**Protein content of human MDA-MB-231 breast cancer cells grown alone as spheroids [1-522 of 2089]**

MDA-MB-231 is a triple-negative, basal-like human breast cancer line with a mesenchymal, highly invasive character. The cells were grown on their own as spheroids in low-attachment culture, collected by cell sorting and profiled by TMT-labelled shotgun proteomics. They are the reference condition in a study of breast cancer spheroids co-cultured with stem cell-derived neural cells.

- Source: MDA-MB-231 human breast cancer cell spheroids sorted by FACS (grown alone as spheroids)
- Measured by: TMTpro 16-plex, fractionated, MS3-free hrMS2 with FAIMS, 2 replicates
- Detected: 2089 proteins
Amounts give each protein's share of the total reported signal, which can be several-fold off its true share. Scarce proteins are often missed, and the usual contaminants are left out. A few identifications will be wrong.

gene name,abundance (%)
AHNAK,2.6
VIM,2.4
PLEC,1.8
FLNB,1.1
FASN,0.89
HSP90B1,0.87
LMNA,0.86
TUBA1A,0.81
PPIA,0.77
HSP90AA1,0.76
TGM2,0.73
GAPDH,0.71
PKM,0.7
P4HB,0.68
HSP90AB1,0.64
ACTN4,0.63
CALR,0.6
ACTN1,0.59
HSPA8,0.58
FLNA,0.56
CTSD,0.55
EEF2,0.54
CLTC,0.52
HSPA5,0.51
HSPD1,0.5
ENO1,0.49
ACTG1,0.47
EZR,0.47
PDIA3,0.46
HSPE1,0.45
NME2,0.45
DYNC1H1,0.44
UBA1,0.41
PRDX1,0.41
PFN1,0.41
PGK1,0.41
SPTAN1,0.4
G6PD,0.38
PDIA4,0.38
MDH2,0.36
CFL1,0.36
MYH9,0.35
YWHAE,0.35
EEF1G,0.33
NCL,0.33
LDHA,0.33
TLN1,0.33
HNRNPA1,0.33
HNRNPA2B1,0.32
NAMPT,0.32
VCP,0.31
TKT,0.31
ANXA1,0.29
GANAB,0.29
HNRNPK,0.28
FLNC,0.27
ACLY,0.27
GSN,0.27
H4C1,0.27
CALU,0.27
HSPA9,0.27
TUBB3,0.27
EIF5A,0.27
LRPPRC,0.26
ANXA2,0.26
PRKCSH,0.25
MSN,0.25
CLIC1,0.25
POTEF,0.25
ATP5F1A,0.24
STIP1,0.24
HNRNPM,0.24
CCT5,0.24
MVP,0.24
TAGLN2,0.24
S100A4,0.23
LDHB,0.23
ARHGDIA,0.23
HSPA4,0.23
TALDO1,0.23
XRCC5,0.22
GSTP1,0.22
KRT7,0.22
GLO1,0.21
GPI,0.21
GDI2,0.21
IDH1,0.21
ATP5F1B,0.21
TUBB1,0.21
CAPN2,0.21
PDLIM1,0.21
PRKDC,0.21
PRPH,0.2
EEF1A2,0.2
CAP1,0.2
PSME1,0.2
WDR1,0.2
PDCD6IP,0.2
PRDX6,0.2
CAPZB,0.19
TXN,0.19
RPS27A,0.19
PYGB,0.19
H2BC18,0.19
HNRNPC,0.19
CAPNS1,0.19
FKBP5,0.19
SND1,0.19
EIF4A1,0.18
IQGAP1,0.18
PPIB,0.18
RCN1,0.18
TPI1,0.18
SPTBN1,0.18
PAICS,0.18
CCT7,0.18
DPYSL2,0.17
CNN3,0.17
AKR1B1,0.17
HYOU1,0.17
CCT8,0.17
HNRNPDL,0.17
ALDOA,0.17
SERPINH1,0.17
SCP2,0.17
HNRNPL,0.16
TUBB2A,0.16
HSPA1A,0.16
PSAP,0.16
EEF1A1,0.16
ARPC2,0.16
SSB,0.16
SRSF1,0.16
VCL,0.16
DDX17,0.16
RACK1,0.16
PABPC4,0.15
ACTR3,0.15
ERP29,0.15
DDX39B,0.15
RPS3,0.15
CLIC4,0.15
NAP1L1,0.15
ENO3,0.15
TCP1,0.15
S100A6,0.15
PRDX5,0.15
GSTO1,0.15
TXNDC5,0.15
RPL10A,0.14
RPS9,0.14
FKBP4,0.14
HNRNPA3,0.14
FDPS,0.14
PYGL,0.14
MYH10,0.14
PLIN3,0.14
HEXB,0.14
HNRNPD,0.14
PABPC1,0.14
CS,0.14
HDGF,0.14
SYNCRIP,0.14
PGAM1,0.14
ERO1A,0.14
EIF4A2,0.14
MATR3,0.14
HNRNPR,0.14
MYL6,0.14
EIF3C,0.13
EEF1D,0.13
CTSZ,0.13
GLUD1,0.13
CCT2,0.13
RPL4,0.13
NPEPPS,0.13
YWHAZ,0.13
DBI,0.13
HMGB1,0.12
PRMT1,0.12
PPP1CA,0.12
PPA1,0.12
KHSRP,0.12
RARS1,0.12
RPSA,0.12
PGD,0.12
IMPDH2,0.12
ARF1,0.12
ACADVL,0.12
PRDX3,0.12
C1QBP,0.12
GSTM3,0.12
COPB1,0.11
LGALS1,0.11
CAND1,0.11
COPB2,0.11
HNRNPF,0.11
PCNA,0.11
PDHB,0.11
EIF3B,0.11
DHX9,0.11
ILF2,0.11
AGR2,0.11
EIF4A3,0.11
TRIM28,0.11
RPL7A,0.11
CAPN1,0.11
AP2B1,0.11
TPR,0.11
CCT3,0.11
RPL5,0.1
TPM1,0.1
VARS1,0.1
AHCY,0.1
EPPK1,0.1
CCT4,0.1
CAST,0.1
DDB1,0.1
PARK7,0.1
TUFM,0.1
HNRNPU,0.1
ACTR2,0.1
SFN,0.1
NNMT,0.1
YWHAQ,0.1
COPA,0.098
TPM3,0.098
FUBP1,0.097
DLST,0.096
DLAT,0.096
ILF3,0.096
RNH1,0.096
RPS2,0.095
PPL,0.095
RPLP0,0.095
CTSB,0.095
TPM2,0.094
TUBB,0.094
FH,0.093
EIF3A,0.093
TARS1,0.092
OLA1,0.092
NPM1,0.091
PLS3,0.091
CALM2,0.091
ANXA6,0.09
RAN,0.09
SARS1,0.09
S100A10,0.09
PSMA3,0.09
RPS13,0.089
H2AX,0.089
PSMC3,0.088
GARS1,0.088
HNRNPAB,0.088
SHMT2,0.087
PDIA6,0.087
PRDX2,0.087
S100A11,0.086
ATIC,0.086
HNRNPH2,0.086
CTSA,0.086
ST13,0.086
PSMD1,0.085
CYCS,0.084
RPL7,0.084
RPS12,0.084
PPA2,0.084
CPD,0.084
DSTN,0.083
NONO,0.083
GDI1,0.082
PTGES3,0.082
KPNB1,0.082
UBE2N,0.082
SNU13,0.082
SRRM2,0.081
PAFAH1B1,0.081
EPRS1,0.079
ETFA,0.079
OGDH,0.079
PPP2R1A,0.079
STMN1,0.079
RPL27A,0.078
SRI,0.078
SET,0.078
PRDX4,0.078
EIF2S1,0.077
PA2G4,0.077
NUMA1,0.077
MAPRE1,0.077
HARS1,0.076
ACOT7,0.076
RPS16,0.076
CBX3,0.075
PSMA4,0.075
ANP32B,0.074
SF3A1,0.074
SNRNP200,0.074
XRCC6,0.073
CD59,0.073
DARS1,0.073
RPS7,0.073
CMPK1,0.073
SF3B2,0.073
RPLP2,0.073
CCT6A,0.072
LARS1,0.072
SF3B3,0.071
CTTN,0.071
SNRPB,0.071
NUDC,0.071
HADHA,0.071
PSPC1,0.071
RNPEP,0.071
QARS1,0.071
PSMA6,0.07
RPL15,0.07
HK1,0.07
CSE1L,0.07
YWHAB,0.07
NIBAN2,0.069
MTHFD1,0.069
EIF2S3,0.069
ALDH7A1,0.069
DSP,0.069
GART,0.068
PSMA5,0.068
PEBP1,0.068
PSMD11,0.067
SFPQ,0.067
PSMD12,0.067
RBBP4,0.067
PRPF19,0.067
EIF3M,0.066
MDH1,0.066
GNS,0.066
BANF1,0.066
PFKP,0.065
PSMC6,0.065
PLBD2,0.065
RPL38,0.065
SSRP1,0.065
HSD17B4,0.065
TES,0.065
AKR1C3,0.064
TUBB4B,0.064
EFTUD2,0.064
TRIM25,0.063
SUB1,0.063
HSPH1,0.063
PSME2,0.063
CACYBP,0.062
UGP2,0.062
AK1,0.062
FUS,0.062
EIF3I,0.062
HLA-A,0.062
PSMA7,0.062
GLRX3,0.062
EEF1B2,0.061
EIF2S2,0.061
DLD,0.061
MAT2A,0.061
DIAPH1,0.061
DNM2,0.061
UPF1,0.061
SNRPD3,0.061
LAP3,0.06
HNRNPUL1,0.06
ITGB1,0.06
CBR1,0.059
ARF4,0.059
RPL27,0.059
HMGCS1,0.059
RPS3A,0.059
DHX15,0.059
GPX1,0.058
CAD,0.058
HNRNPH1,0.058
PDLIM5,0.058
GOT2,0.058
SF3A3,0.058
PSMC4,0.058
PRPF8,0.057
RPL6,0.057
PSMD2,0.057
MYO6,0.057
ARHGDIB,0.056
RBM8A,0.056
RPS17,0.056
SERPINB6,0.056
MYOF,0.056
GLB1,0.056
RPLP1,0.056
RPL22,0.056
ETFB,0.056
LGALS3BP,0.055
RAB11B,0.055
CLTB,0.055
LONP1,0.054
COPG1,0.054
PSMD6,0.054
ACADM,0.054
PGLS,0.054
MYL12B,0.054
OTUB1,0.054
PPP2CA,0.054
KHDRBS1,0.054
PSME3,0.054
IARS2,0.053
CNBP,0.053
RPL32,0.053
RALY,0.053
DDT,0.053
EIF4G1,0.053
SUCLG2,0.053
ALDH1B1,0.052
ACO2,0.052
ACAT2,0.052
CORO1B,0.052
TBCB,0.052
PC,0.051
SNX12,0.051
SF3B1,0.051
ANP32A,0.051
SRSF9,0.051
TPD52L2,0.051
STRAP,0.051
CDC37,0.051
NAPA,0.051
LTA4H,0.05
COTL1,0.05
AKR1A1,0.05
SSBP1,0.05
SRM,0.05
ICAM1,0.049
RPS8,0.049
PML,0.049
CAPZA2,0.049
HADHB,0.049
PSMB1,0.049
CSRP1,0.048
SEPTIN2,0.048
LMNB2,0.048
BZW1,0.048
GMPS,0.048
TRA2B,0.048
ECH1,0.048
ERP44,0.048
G3BP1,0.048
TNPO1,0.047
EIF6,0.047
RPS4X,0.047
PDXK,0.047
YARS1,0.047
RPS19,0.047
ACIN1,0.046
MYDGF,0.046
PCBP1,0.046
NAP1L4,0.046
RAB1A,0.046
DDX3X,0.046
LASP1,0.046
SRSF4,0.046
NENF,0.046
PGM1,0.046
GSTK1,0.045
FKBP3,0.045
RPL11,0.045
SNRPD2,0.045
DCTN1,0.045
CPSF6,0.045
CLTA,0.045
APRT,0.045
RUVBL2,0.045
SNRNP70,0.045
SRSF10,0.045
FSCN1,0.044
RPL36,0.044
PSMD13,0.044
PSMA1,0.044
DECR1,0.044
VPS29,0.044
EWSR1,0.044
TBCA,0.043
H3C15,0.043
AKR1C2,0.043
PDCD5,0.043
DCTN2,0.043
AK2,0.043
HNRNPUL2,0.043
HDLBP,0.043
TTLL12,0.043
HEXA,0.043
NUDT5,0.043
RPL24,0.043
GNB2,0.042
CPNE3,0.042
MYL6B,0.042
DNAJB1,0.042
BCL2L2,0.042
HINT1,0.042
PDCD6,0.042
GCN1,0.042
HUWE1,0.042
PTBP1,0.042
CAPG,0.041
SQSTM1,0.041
PDHA1,0.041
RPL26L1,0.041
CBX5,0.041
BLVRA,0.041
PSMC2,0.041
VDAC1,0.04
ACTR1A,0.04
SELENBP1,0.04
XPO1,0.04
RPL3,0.04
SAFB2,0.04
IARS1,0.04
HPRT1,0.04

AHNAK, vimentin, plectin and filamin-B lead the list, reflecting the mesenchymal cytoskeleton of this line. Transglutaminase 2 is also among the most abundant proteins, and luminal keratins are not among the top rows.